trpS, Tryptophan--tRNA ligase in Helicobacter pylori

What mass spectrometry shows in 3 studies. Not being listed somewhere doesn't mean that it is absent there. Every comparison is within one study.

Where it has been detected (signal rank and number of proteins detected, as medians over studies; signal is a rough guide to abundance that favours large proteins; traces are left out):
- cultured cells | rank 520 of 1100 (3 studies, 300 to 680)

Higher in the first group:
- trypsin shaving vs no trypsin, 10 min, unfixed cells — shaving supernatant of live Helicobacter pylori strain J99 cells — 5.7-fold (n=4)
- trypsin shaving vs no trypsin, 20 min, unfixed cells — shaving supernatant of live Helicobacter pylori strain J99 cells — 9.7-fold (n=4)
- trypsin shaving vs no trypsin, 30 min, unfixed cells — shaving supernatant of live Helicobacter pylori strain J99 cells — 18-fold (n=4)
- trypsin shaving vs no trypsin, 10 min, PFA-fixed cells — shaving supernatant of live Helicobacter pylori strain J99 cells — 1.9-fold (n=4)
- trypsin shaving vs no trypsin, 30 min, PFA-fixed cells — shaving supernatant of live Helicobacter pylori strain J99 cells — 3.9-fold (n=4)